# pdpr-1 (Pyruvate Dehydrogenase Phosphatase Regulatory subunit) in Caenorhabditis elegans

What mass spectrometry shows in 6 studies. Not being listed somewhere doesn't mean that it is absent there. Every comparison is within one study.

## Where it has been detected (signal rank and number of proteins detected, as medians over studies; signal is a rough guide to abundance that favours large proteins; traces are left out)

- whole organism	rank 3200 of 5300 (1 study)
- young adult	rank 3100 of 4900 (1 study)
- whole animal	rank 3600 of 6000 (1 study)
- whole body	rank 3400 of 5000 (2 studies, 3200 to 3600)

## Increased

- insoluble fraction of lysate from non-synchronized hsp-17 deletion Caenorhabditis elegans heated at 37 °C | added Sip1 vs no added chaperone | 5.6x (n=4)

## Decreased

- soluble fraction of lysate from non-synchronized hsp-17 deletion Caenorhabditis elegans heated at 37 °C | added Sip1 vs no added chaperone | 1.5x (n=4)